# Homo sapiens SLC39A6, Zinc transporter ZIP6

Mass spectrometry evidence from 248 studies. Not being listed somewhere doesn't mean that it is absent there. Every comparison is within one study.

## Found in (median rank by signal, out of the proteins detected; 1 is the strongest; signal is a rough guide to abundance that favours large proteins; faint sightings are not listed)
• soleus muscle: rank 440 of 5800 (1 study)
• Mast97 cells: rank 1800 of 8700 (1 study)
• KCNR cells: rank 1900 of 8700 (1 study)
• iPSC-derived retinal pigment epithelium: rank 2100 of 7600 (1 study)
• MAST109 cells: rank 2300 of 8700 (1 study)
• MCF-7 cells: rank 2500 of 6400 (15 studies, middle half 1900 to 3100)
• N/TERT-1 keratinocytes: rank 2800 of 6900 (1 study)
• 22Rv1 cells: rank 2900 of 7300 (1 study)
• Kasumi-1 cells: rank 2300 of 4500 (1 study)
• AML cells: rank 2800 of 6600 (1 study)
• cerebral organoids: rank 3000 of 7200 (4 studies, 1700 to 4000)
• HAP1 cells: rank 3300 of 8600 (3 studies, 3200 to 6600)
• colon organoids: rank 3000 of 6800 (1 study)
• telencephalic organoids: rank 2800 of 5900 (1 study)
• GSC456 glioblastoma stem cells: rank 3100 of 7000 (1 study)
• induced neurons: rank 3300 of 7800 (2 studies, 2500 to 4200)
• proximal tubular epithelial cells: rank 3000 of 6400 (1 study)
• iPSC-derived myoblasts: rank 2900 of 5700 (1 study)
• iPSC-derived cardiomyocytes: rank 3600 of 8500 (2 studies, 2700 to 4400)
• A549 cells (Homo sapiens with Influenza A virus): rank 3600 of 8600 (1 study)
• VCaP cells: rank 3300 of 7100 (1 study)
• NBL-S cells: rank 2400 of 3900 (1 study)
• iPSC-derived midbrain dopaminergic neurons: rank 3200 of 6800 (2 studies, 2400 to 4000)
• granulosa cells: rank 2700 of 4600 (1 study)
• MCF7 and T47D cells: rank 3400 of 7400 (1 study)
• ARPE-19 cells: rank 3600 of 8300 (1 study)
• neural stem cells: rank 3700 of 8400 (2 studies, 2800 to 4500)
• pluripotent stem cell-derived neurons: rank 2600 of 4100 (1 study)
• valve interstitial cells: rank 3500 of 7600 (1 study)
• cortical organoids: rank 3000 of 5500 (2 studies, 2800 to 3300)
• HCC1937 cells: rank 2600 of 4100 (1 study)
• KYSE-270 cells: rank 3700 of 8300 (1 study)
• Ishikawa cells: rank 3400 of 6800 (1 study)
• U937 cells: rank 2800 of 4400 (1 study)
• iPSC-derived neurons: rank 3500 of 6900 (5 studies, 2500 to 5600)
• temporal cortex: rank 2800 of 4300 (1 study)
• T47D cells: rank 3100 of 5300 (2 studies, 2500 to 3600)
• astrocytes (Homo sapiens with Human immunodeficiency virus 1 with Severe acute respiratory syndrome coronavirus 2): rank 3200 of 5600 (1 study)
• iPSC-derived cortical neurons: rank 2900 of 4600 (1 study)
• breast: rank 3300 of 5900 (1 study)
• Flp-In T-REx 293 cells: rank 4000 of 8300 (1 study)
• hippocampal graft (Homo sapiens with Mus musculus): rank 3800 of 7600 (1 study)
• astrocytes: rank 3300 of 5600 (1 study)
• iPSC-derived neuronal cells: rank 3800 of 7600 (1 study)
• neural progenitor cells: rank 3800 of 7500 (2 studies, 2800 to 4800)
• BE(2)-C cells: rank 3800 of 7400 (1 study)
• dermal fibroblasts: rank 3400 of 5900 (1 study)
• embryonic stem cells: rank 4200 of 9000 (3 studies, 3500 to 5900)
• SH-SY5Y cells: rank 4200 of 8700 (7 studies, 2200 to 5000)
• SK-MEL-28 cells: rank 4700 of 11000 (1 study)
• astrocytes (Homo sapiens with Severe acute respiratory syndrome coronavirus 2): rank 3400 of 5600 (1 study)
• GP2d cells: rank 3600 of 6200 (1 study)
• A549 cells (Homo sapiens with Simian adenovirus Y25 with Severe acute respiratory syndrome coronavirus 2): rank 3600 of 6400 (1 study)
• AMO-1 cells: rank 3300 of 5300 (1 study)
• iPSC-derived neural cells: rank 4100 of 8300 (1 study)
• EBC-1 cells: rank 3800 of 7100 (1 study)
• HT-1080 cells: rank 4200 of 8500 (2 studies, 4200 to 4300)
• OCI-AML3 cells: rank 3000 of 4300 (1 study)
• prefrontal cortex: rank 4200 of 8500 (1 study)
• HepG2 cells: rank 4100 of 7800 (3 studies, 2300 to 5500)
• iPSC-derived astrocytes: rank 3900 of 6900 (3 studies, 3100 to 4500)
• BT-549 cells: rank 4000 of 7200 (2 studies, 3500 to 4500)
• JJN-3 cells: rank 4300 of 8400 (1 study)
• HEK293T cells: rank 3900 of 7000 (10 studies, middle half 3200 to 4800)
• OVCAR-3 cells: rank 4400 of 8700 (2 studies, 4100 to 4700)
• entorhinal cortex: rank 3300 of 4800 (1 study)
• WM239A cells: rank 4000 of 7200 (1 study)
• prostate cancer cells: rank 4700 of 9600 (1 study)
• OV231 cells: rank 4100 of 7200 (1 study)
• TT cells: rank 4300 of 8100 (1 study)
• induced pluripotent stem cells: rank 4300 of 7900 (2 studies, 3200 to 5400)
• renal proximal tubular epithelial cells (Homo sapiens with BK polyomavirus): rank 4200 of 7500 (1 study)
• A549-ACE2 cells: rank 3800 of 6000 (2 studies, 3700 to 3800)
• CA1 region of hippocampus: rank 3500 of 5300 (1 study)
• renal proximal tubular epithelial cells: rank 4200 of 7500 (1 study)
• A549-ACE2 cells (Homo sapiens with Severe acute respiratory syndrome-related coronavirus): rank 3700 of 5700 (1 study)
• K029A cells: rank 4000 of 6600 (1 study)
• HEK293 cells: rank 4100 of 7200 (10 studies, middle half 3400 to 4700)
• PEO1 cells: rank 3900 of 6300 (1 study)
• iPSC-derived dopaminergic neurons: rank 4600 of 8800 (1 study)
• A549-ACE2 cells (Homo sapiens with Severe acute respiratory syndrome coronavirus 2): rank 3900 of 6000 (2 studies, 3700 to 4000)
• SEM cells: rank 4500 of 8100 (1 study)
• medulloblastoma: rank 4600 of 8200 (1 study)
• white matter: rank 4200 of 6900 (1 study)
• MCF10A cells: rank 4500 of 7800 (2 studies, 3800 to 5200)
• iPSC-derived astrocytes (Homo sapiens with JC polyomavirus): rank 4400 of 7600 (1 study)
• medulloblastoma tumor: rank 4600 of 8300 (1 study)
• LS174T cells: rank 4000 of 6000 (1 study)
• DLD-1 cells: rank 5000 of 9300 (2 studies, 4400 to 5500)
• A549 cells: rank 4400 of 7400 (7 studies, 3600 to 5100)
• LS180 cells: rank 5400 of 11000 (1 study)
• cerebral cortex: rank 4100 of 6200 (2 studies, 3900 to 4300)
• Huh7 cells: rank 4800 of 8600 (2 studies, 3200 to 6500)
• HCT116 cells: rank 4400 of 7100 (10 studies, middle half 4100 to 5100)
• MDA-MB-231 cells: rank 5100 of 9300 (5 studies, 3400 to 5800)
• MEL202 R625G-DEG cells: rank 4700 of 7900 (1 study)
• Jurkat cells: rank 4800 of 8000 (2 studies, 4600 to 4900)
• MRC-5 cells: rank 4100 of 5900 (1 study)
• U2OS cells: rank 4700 of 7600 (5 studies, 4000 to 5800)
• A-498 cells: rank 4700 of 7400 (1 study)
• KM12SM cells: rank 4500 of 6700 (1 study)
• Calu-3 cells (Homo sapiens with Severe acute respiratory syndrome coronavirus 2): rank 4700 of 7400 (1 study)
• lentoid bodies: rank 5100 of 8700 (1 study)
• NCI-H929 cells: rank 5100 of 8500 (1 study)
• PC-3 cells: rank 4900 of 7500 (2 studies, 4700 to 5100)
• retinal pigment epithelium: rank 4800 of 7100 (1 study)
• LS1034 cells: rank 5100 of 7900 (1 study)
• embryoid bodies: rank 5600 of 9500 (1 study)
• fibroblasts: rank 4900 of 7300 (1 study)
• COR-L24 cells: rank 5400 of 8500 (1 study)
• pancreatic islets: rank 4800 of 6900 (1 study)
• PANC-1 cells: rank 5200 of 7800 (1 study)
• MDA-MB-468 cells: rank 6100 of 11000 (1 study)
• foreskin fibroblasts: rank 5500 of 9000 (1 study)
• cholangiocytes: rank 5100 of 7500 (1 study)
• fibroblasts (Homo sapiens with Murine respirovirus): rank 5100 of 7300 (1 study)
• urothelial cells (Homo sapiens with BK polyomavirus): rank 5200 of 7500 (1 study)
• cancer cell lines: rank 5100 of 7300 (1 study)
• 293T cells (Homo sapiens with Severe acute respiratory syndrome coronavirus 2): rank 5200 of 7600 (1 study)
• HEK293 Flp-In cells: rank 5500 of 8400 (1 study)
• urothelial cells: rank 5300 of 7500 (1 study)
• 293T cells: rank 5300 of 7600 (1 study)
• IMR-90 cells: rank 5600 of 8500 (1 study)
• kidney tubular epithelial cells: rank 5900 of 9200 (1 study)
• A375 cells: rank 5900 of 9000 (1 study)
• LNCaP cells: rank 5900 of 8800 (1 study)
• MM.1S cells: rank 5700 of 8300 (1 study)
• 1321N1 cells: rank 6700 of 11000 (1 study)
• Merkel cell carcinoma xenograft tumor (Homo sapiens with Mus musculus): rank 6700 of 11000 (1 study)
• D283 Med cells: rank 6700 of 9600 (1 study)

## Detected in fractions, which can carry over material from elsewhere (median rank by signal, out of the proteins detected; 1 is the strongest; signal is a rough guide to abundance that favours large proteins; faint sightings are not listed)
• BV-173 cells, cell surface: rank 79 of 2500 (1 study)
• SUP-B15 cells, cell surface: rank 120 of 2300 (1 study)
• MIA PaCa-2 cells, cell surface: rank 130 of 1300 (1 study)
• SEM cells, cell surface: rank 170 of 2400 (1 study)
• TOM-1 cells, cell surface: rank 180 of 2300 (1 study)
• T128 cells, cell surface: rank 200 of 2800 (1 study)
• SH-SY5Y cells, cell surface: rank 190 of 2300 (1 study)
• REH cells, cell surface: rank 210 of 2300 (1 study)
• B-ALL cell lines, cell surface: rank 120 of 750 (1 study)
• A549 cells, early endosomes (Homo sapiens with Influenza A virus): rank 480 of 7400 (1 study)
• PANC-1 cells, cell surface: rank 260 of 1400 (1 study)
• AMO-1 cells, cell surface: rank 390 of 2600 (3 studies, 380 to 540)
• myeloma cell lines, cell surface: rank 220 of 850 (1 study)
• A549 cells, late endosomes (Homo sapiens with Influenza A virus): rank 680 of 7200 (1 study)
• L363 cells, cell surface: rank 480 of 3000 (1 study)
• KOPN-8 cells, cell surface: rank 420 of 2100 (1 study)
• HFFF-TERT fibroblasts, cell surface: rank 390 of 1900 (2 studies, 340 to 450)
• MM.1S cells, cell surface: rank 500 of 2900 (1 study)
• HEK293T cells, extracellular vesicles: rank 430 of 2100 (3 studies, 390 to 740)
• NBL-S cells, plasma membrane: rank 680 of 4800 (1 study)
• OVCAR-8 cells, cell surface: rank 360 of 1300 (1 study)
• pancreatic stellate cells, cell surface: rank 420 of 1800 (1 study)
• ARPE-19 cells, early endosomes: rank 560 of 2600 (1 study)
• IMR-5 cells, plasma membrane: rank 750 of 4500 (1 study)
• Kelly cells, plasma membrane: rank 660 of 3400 (1 study)
• RS4;11 cells, cell surface: rank 600 of 2600 (1 study)
• RPMI 8226 cells, cell surface: rank 590 of 2400 (1 study)
• SH-SY5Y cells, plasma membrane: rank 830 of 4600 (1 study)
• NLF cells, plasma membrane: rank 810 of 4300 (1 study)
• BEL-1 cells, cell surface: rank 630 of 2300 (1 study)
• plasma cells, cell surface: rank 800 of 3500 (1 study)
• Expi293F cells, extracellular vesicles: rank 770 of 2900 (1 study)
• iPSC-derived astrocytes, extracellular vesicles: rank 900 of 3600 (1 study)
• HEK293T cells, REEP5-positive ER membrane vesicles: rank 900 of 3700 (1 study)
• neuroblastoma xenograft, plasma membrane: rank 990 of 4300 (1 study)
• iPSC-derived astrocytes, extracellular vesicles (Homo sapiens with JC polyomavirus): rank 950 of 3600 (1 study)
• HCT116 cells, membranes: rank 980 of 3800 (1 study)
• NGP cells, plasma membrane: rank 1300 of 5500 (1 study)
• NB-EBC1 cells, plasma membrane: rank 1300 of 5000 (1 study)
• HEK293T cells, microsomes: rank 1900 of 6400 (1 study)

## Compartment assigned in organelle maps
• plasma membrane: fibroblasts, U2OS cells, HCC827 cells, NCI-H322 cells, HEK293 cells, SGBS adipocytes, SGBS preadipocytes, iNeurons, A549 cells

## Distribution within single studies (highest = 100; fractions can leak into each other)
• biliary tract cancer cell lines 100, autonomic ganglia cancer cell lines 76, thyroid cancer cells 66, endometrium cancer cell lines 59, down to haematopoietic and lymphoid cancer cell lines 24
• MCF7 cells 100, LCC2 cells 40, BT-549 cells 33, HCC1569 cells 31, down to HCC1937 cells 22
• MCF7 cells 100, CAL-51 cells 33, HCC1143 cells 25, HCC38 cells 23, down to BT-20 cells 16
• BV-173 cells cell surface 100, SUP-B15 cells cell surface 82, SEM cells cell surface 63, TOM-1 cells cell surface 63, down to EBV B lymphoblastoid cells cell surface 4
• CCRF-HSB-2 cells 100, NALM-16 cells 89, 697 cells 84, REH cells 75, down to 380 cells 37
• KYSE-270 cells 100, TT cells 71, COR-L24 cells 38, SU.86.86 cells 13
• fractions of trophectoderm stem cells: extracellular vesicles 100
• HEK293T cells 100, Jurkat cells 70, SK-N-AS cells 59, CAL-33 cells 32
• MCF7 cells 100, Jurkat cells 7, BLM cells 6, K562 cells 4
• fractions of HEK293T cells: REEP5-positive ER membrane vesicles 100, microsomes 50, whole 18
• fractions of MDA-MB-231 cells: large extracellular vesicles 100, small extracellular vesicles 68, motile vesicles 29, blebbisomes 24

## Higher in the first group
• human A375 melanoma cells | gemcitabine plus JNK-IN-8 vs gemcitabine alone | 1.6× (n=3)
• 10-week cortical organoids differentiated from human induced pluripotent stem cells vs human induced pluripotent stem cells (UCLiOO017-A-1 line) | cortical organoids (IDMA medium) vs undifferentiated iPSCs | 2.8× (n=3)
• human neural stem cells differentiated in culture for 14 days vs human neural stem cells in culture | 14 days of differentiation (PBS) vs undifferentiated | 2× (n=3)
• embryoid bodies differentiated from human H9 embryonic stem cells vs human H9 embryonic stem cells | embryoid body differentiation vs undifferentiated stem cells | 1.6× (n=3)
• human HCC827 lung adenocarcinoma cells | gefitinib-resistant HCC827/GR vs parental HCC827 | 5.1× (n=3)
• human HCT116 colorectal cancer cells | BRG1 knockout after 8 months vs early time point | 1.4× (n=2)
• human HCT116 cells | indisulam (24 h) vs DMSO | 2.1× (n=6)
• human HepG2 cells | simvastatin (25 µM, 48 h) vs vehicle control | 2.4× (n=3, technical repeats)
• human HMC3 microglial cells | Torin2 (24 h) vs DMSO | 1.8× (n=3)
• human hiPSC-derived Ngn2-induced neurons vs human hiPSCs | Ngn2-induced neurons (18 days) vs hiPSCs | 7.8× (n=2)
• H9 human embryonic stem cells differentiating into induced neurons by NGN2 induction | day 10 vs day 0 of neuronal differentiation | 1.5× (n=2)
• H9 human embryonic stem cells differentiating into induced neurons by NGN2 induction | day 12 vs day 0 of neuronal differentiation | 1.6× (n=2)
• human iPSC-derived cells carrying doxycycline-inducible NGN2, cultured feeder-free | day 7 of neuronal induction vs undifferentiated iPSCs | 3.1× (n=3)
• human iPSC-derived cells carrying doxycycline-inducible NGN2, cultured feeder-free | day 14 of neuronal induction vs undifferentiated iPSCs | 3.2× (n=3)
• human KOLF2.1J iPSCs differentiated into neurons in culture | day 7 of neuronal differentiation vs undifferentiated iPSCs | 5.1× (n=5)
• human KOLF2.1J iPSCs differentiated into neurons in culture | day 10 of neuronal differentiation vs undifferentiated iPSCs | 3.8× (n=5)
• human KOLF2.1J iPSCs differentiated into neurons in culture | day 14 of neuronal differentiation vs undifferentiated iPSCs | 3.8× (n=5)
• human KOLF2.1J iPSCs differentiated into neurons in culture | day 21 of neuronal differentiation vs undifferentiated iPSCs | 4.8× (n=5)
• human KOLF2.1J iPSCs differentiated into neurons in culture | day 28 of neuronal differentiation vs undifferentiated iPSCs | 5.2× (n=5)
• human K029A melanoma cells | pitavastatin (24 h) vs DMSO, in BRAF-inhibitor resistant cells | 1.3× (n=3)
• human MCF-7 breast cancer cells FACS-sorted from 3D spheroids | co-culture with neural progenitor cells vs spheroids alone | 3.3× (n=4)
• mitochondria isolated from human MCF-7 cells | ruxolitinib vs untreated, both in hypoxia (1% O2) | 1.6×
• human MCF7 breast cancer cells | long-term estrogen-deprived (LTED) vs parental, both serum-starved and unstimulated | 2.1× (n=3)
• human MCF7 breast cancer cells | long-term estrogen deprivation vs parental regular medium | 1.8× (n=3)
• human MDA-MB-231 breast cancer cells | palbociclib (7 days) vs DMSO, serum-free medium for the last 24 h | 1.3× (n=3)
• human OCI-Ly8 diffuse large B cell lymphoma cells | DOT1L inhibitor plus EZH2 inhibitor vs DMSO | 2.1× (n=4)
• human PaTu-8988T pancreatic cancer cells | 5 uM brequinar (24 h) vs DMSO | 1.4× (n=3)
• human ReNcell neural stem cells differentiated into neurons | day 18 vs day 0 of neuronal induction, 3D culture | 1.3× (n=2)
• human SH-SY5Y neuroblastoma cells | retinoic acid in 10% FBS for 6 days vs undifferentiated | 3.3× (n=3)
• human SH-SY5Y neuroblastoma cells | retinoic acid then retinoic acid plus TPA in 10% FBS for 6 days vs undifferentiated | 2× (n=3)
• human SH-SY5Y neuroblastoma cells | retinoic acid then retinoic acid plus TPA in 3% FBS for 6 days vs undifferentiated | 2.3× (n=3)
• human SH-SY5Y neuroblastoma cells | differentiation for 10 days vs undifferentiated, wild type | 1.6× (n=3)
• human pluripotent stem cells differentiating into cerebral organoids | 8 days vs 0 min of differentiation | 1.7× (n=4)
• human UM-Chor1 chordoma cells expressing Cas9 | TBXT-inhibiting DARPin D4 vs control DARPin E3_5, both with non-targeting sgRNA | 2× (n=3)

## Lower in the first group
• human Calu-3 lung adenocarcinoma cells | alpha variant SARS-CoV-2 (7 days) vs not infected | 1.4× (n=3)
• human DU145 prostate cancer cells | menadione vs untreated | 1.5× (n=4)
• human HCT116 cells with auxin-inducible degron-tagged UPF1 | auxin-induced UPF1 depletion (24 h) vs DMSO | 1.5× (n=4)
• human HEK293 cells | COX6B1 knockout vs wild type | 1.6× (n=3)
• human HEK293T cells | chronic heat stress 39 °C for 4 days vs 37 °C, Hsp90α knockout | 1.6× (n=3)
• human HFFF-TERT fibroblasts | vaccinia virus 12 h vs 18 h mock | 1.5× (n=3)
• human HFFF-TERT fibroblasts | vaccinia virus 18 h vs 18 h mock | 1.8× (n=3)
• human HFFF-TERT fibroblasts, cell-surface glycoprotein enrichment | vaccinia virus infection (18 h) vs mock | 2.2× (n=2)
• small extracellular vesicles from the supernatant of human iPSC-derived astrocytes | TNFα and IL-1β stimulation (14 days) vs unstimulated | 1.6× (n=5)
• human iPSC-derived (KOLF2.1J) neurons differentiated for 21 days | HSV-1 (MOI 0.1, 5 days) vs mock infection | 2.4× (n=3)
• human iPSC-derived (KOLF2.1J) neurons differentiated for 21 days | HSV-1 (MOI 1, 5 days) vs mock infection | 2× (n=3)
• human K029A melanoma cells | chronic BRAF-inhibitor resistant vs parental, both DMSO-treated | 3.5× (n=3)
• human LNCaP cells | compound T (48 h) vs DMSO | 1.7× (n=3)
• membrane proteins from human lung adenocarcinoma cell lines | CL1-5 cell line vs CL1-0 cell line | 6.4× (n=3)
• human MCF7 breast cancer cells | STARD7 shRNA knockdown vs control shRNA | 2× (n=3)
• human MCF7 breast cancer cells | tamoxifen-resistant (TAMR) vs parental, both serum-starved and unstimulated | 1.5× (n=3)
• human MDA-MB-231 triple-negative breast cancer cells | radioresistant vs parental (radiosensitive) | 1.7× (n=3)
• extracellular vesicles secreted by human MOLM-14 acute myeloid leukemia cells | 100 nM crenolanib vs DMSO control | 1.7× (n=3)
• extracellular vesicles secreted by human MOLM-14 acute myeloid leukemia cells | 10 nM crenolanib plus 50 nM HPI-1 vs DMSO control | 1.6× (n=3)
• primary human myotubes differentiated in culture from skeletal muscle myoblasts in serum-free medium | day 10 vs day 1 of differentiation, with IGF1 | 2.7× (n=4)
• human induced pluripotent stem cell-derived retinal pigment epithelium monolayers | 12 h after enzymatic dissociation vs undissociated monolayer | 1.6× (n=3)
• human induced pluripotent stem cell-derived retinal pigment epithelium monolayers | 48 h after enzymatic dissociation vs undissociated monolayer | 1.5× (n=3)
• in vitro differentiated human SGBS adipocytes | 10 µM TCBPA vs DMSO (8 days) | 1.5× (n=4)
• human SUM159 breast cancer cells | MZ1-resistant vs parental | 3.5× (n=4)
• human SW1222 colorectal cancer cells | hypoxia vs normoxia, both at pH 6.4 | 2.6× (n=3)
• human SW1222 colorectal cancer cells | acidic pH 6.4 vs pH 7.4, both in hypoxia | 1.9× (n=3)

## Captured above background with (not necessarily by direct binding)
• anti-His pull-downs from human A549 lung carcinoma cells transfected with GFP-His-tagged constructs | NCAP-GFP-His pull-down vs GFP-His alone, both after 100 µM arsenite for 1 h | 4.7× (n=3)
• anti-His pull-downs from human A549 lung carcinoma cells transfected with GFP-His-tagged constructs | NCAP-GFP-His pull-down vs GFP-His alone, both untreated | quantified only in NCAP, untreated (n=3)
• PhastID proximity-labeling streptavidin pull-downs from human A549 cells | wild-type KRAS PhastID pull-down vs no-bait control | quantified only in KRAS WT bait (n=3)
• PhastID proximity-labeling streptavidin pull-downs from human A549 cells | KRAS G12C PhastID pull-down vs no-bait control | quantified only in KRAS G12C bait (n=3)
• streptavidin pull-downs of biotinylated proteins from CD9-knockout human A549 lung epithelial cells | CD9-TurboID vs cytosolic TurboID, 30 min biotin | quantified only in CD9 uninfected 30 min (n=3)
• streptavidin pull-downs of biotinylated proteins from CD9-knockout human A549 lung epithelial cells | CD9-TurboID vs cytosolic TurboID, 60 min biotin | quantified only in CD9 uninfected 60 min (n=3)
• streptavidin pull-downs of biotinylated proteins from CD9-knockout human A549 lung epithelial cells | CD9-TurboID vs cytosolic TurboID, 240 min biotin | quantified only in CD9 uninfected 240 min (n=3)
• streptavidin pull-downs of surface proximity-biotinylated proteins from human BLM melanoma cells | anti-PD-L1 proximity biotinylation pull-down vs IgG1 isotype control | 3.4× (n=3)
• streptavidin pull-downs from sucrose-gradient fractions of human cells expressing MyrPalm-BirA* | biotin vs no biotin in MyrPalm-BirA* cells | quantified only in MyrPalm plus biotin (n=3)
• streptavidin pull-downs from sucrose-gradient fractions of human cells expressing MyrPalm-BirA* vs streptavidin pull-downs from sucrose-gradient fractions of human cells expressing BirA* | MyrPalm-BirA* with biotin vs non-targeted BirA* | quantified only in MyrPalm plus biotin (n=2)
• avidin pull-downs from cultured human epithelial cells surface-labelled on ice | furan-biotin BF with NBS oxidation vs DMSO only | quantified only in BF + NBS (n=3)
• avidin pull-downs from cultured human epithelial cells surface-labelled on ice | furan-biotin BF6 with NBS oxidation vs DMSO only | quantified only in BF6 + NBS (n=3)
• BirA*-FLAG bait BioID streptavidin pull-downs from human Flp-In T-REx 293 cells | Kir2.1 wild-type BioID vs transmembrane control BioID | 7.8× (n=3)
• GFP-Trap pull-downs from human HEK-293 T-REx Flp-In cells | GFP-METTL9 pull-down vs GFP alone | quantified only in GFP-METTL9 (n=3)
• streptavidin pull-downs of biotinylated proteins from human HEK293 cells | TurboID-CFTR WT pull-down vs non-transfected cells | quantified only in TurboID-CFTR WT (n=4)
• Strep-Tactin pull-downs from human HEK293 Jump-In cells expressing Strep-HA tagged bait | SLC6A8 wild-type pull-down vs GFP alone | quantified only in SLC6A8 WT (n=2)
• streptavidin pull-downs of biotinylated proteins from human Flp-In T-REx 293 cells expressing TurboID fusions | TurboID-TMEM192 vs cytosolic TurboID-NES, both after starvation and replenishment | quantified only in TMEM192 replenished (n=3)
• cell surface of human 293T cells | biotinylated glycoproteins vs non-biotinylated background, TECPR2 mutant cells | 400× (n=4)
• acyl-biotin exchange pull-downs from human HEK293T cells | with hydroxylamine vs without hydroxylamine | 8.3× (n=2)
• streptavidin pull-downs from human HEK293 T-REx cells expressing BirA*-FLAG fusions, induced with tetracycline and treated with biotin | EPHA2-BirA*-FLAG BioID vs YFP-BirA*-FLAG control | quantified only in EPHA2 BioID (n=3)
• streptavidin pull-downs of cell-surface proximity-labelled human MEL562 melanoma cells | TLR7 probe vs IgG control | 24× (n=3)
• StcE E447D mucin pull-downs from human SK-BR-3 breast cancer cell lysate vs human SK-BR-3 breast cancer cell lysate | StcE E447D pull-down vs unenriched lysate | 150× (n=3)

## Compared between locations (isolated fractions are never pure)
• Homo sapiens cardiac progenitor cells extracellular vesicles | P1 subpopulation vs unfractionated bulk sEVs | 3.2× higher (n=4)
• small extracellular vesicles from human cardiac progenitor cell cultures, SEC-separated | P1 vs P2 subpopulation | 4.4× higher (n=4)
• Homo sapiens CD4+ T cells | membrane/organelle fraction vs cytosol, resting cells | 1.5× higher (n=3)
• human HEK293T cells expressing cleavable epitope-tagged REEP5 | microsomes vs cell lysate | 2.3× higher (n=3)
• human HEK293T cells expressing cleavable epitope-tagged SEC61b | microsomes vs cell lysate | 1.9× higher (n=3)
• extracellular vesicles from conditioned medium of human Jurkat cells | 30,000 g pellet vs 10,000 g pellet | 1.8× higher (n=3)
• extracellular vesicles from conditioned medium of human Jurkat cells | 100,000 g pellet vs 10,000 g pellet | 3.2× higher (n=3)
• extracellular vesicles from human MDA-MB-231 breast cancer cells | MoVes vs small EVs | 2.3× lower (n=3)
• human neural stem cells | nucleus vs cytosol | 1.8× higher (n=4)
• Homo sapiens cell surface | RS4;11 B-ALL cells vs EBV B lymphoblastoid cells | 2.2× higher (n=3)
• Homo sapiens trophectoderm stem cells | extracellular vesicles vs whole cell lysate | quantified only in EVs (n=6)

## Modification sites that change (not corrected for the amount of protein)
• S478 phosphorylation (Q13433): human BL-2 Burkitt lymphoma cells | 30 min anti-IgM stimulation vs unstimulated, both with DMSO solvent | 1.4× higher (n=2)
• S478 phosphorylation (Q13433): human cardiac myocytes (HCM) in culture | 10% serum (10 min) vs untreated | 4.1× higher (n=4)
• S478 phosphorylation (Q13433): human HCT116 cells | Salmonella infection (30 min) vs uninfected | 2.8× higher (n=3)
• S478 phosphorylation (Q13433): human HCT116 cells | Salmonella infection (2 h) vs uninfected | 1.9× higher (n=3)
• S478 phosphorylation (Q13433): human skin-derived mast cells cultured from skin | SCF (8 min) vs untreated | 3.9× higher (n=3)
• S478 phosphorylation (Q13433): human pluripotent stem cells differentiating into cerebral organoids | 4 days vs 0 min of differentiation | 1.6× higher (n=4)
• S478 phosphorylation (Q13433): human pluripotent stem cells differentiating into cerebral organoids | 8 days vs 0 min of differentiation | 2× higher (n=4)